== Daphnia magna APZ42_013621, Complex I-B14 [A0A162QNW1] ==

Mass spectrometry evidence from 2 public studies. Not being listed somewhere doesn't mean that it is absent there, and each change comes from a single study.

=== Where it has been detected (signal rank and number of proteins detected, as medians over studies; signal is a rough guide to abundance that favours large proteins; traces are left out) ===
• gut; no. 1000 of 5000 (1 study)
• whole body; no. 1100 of 4400 (1 study)
• whole organism; no. 1100 of 2300 (1 study)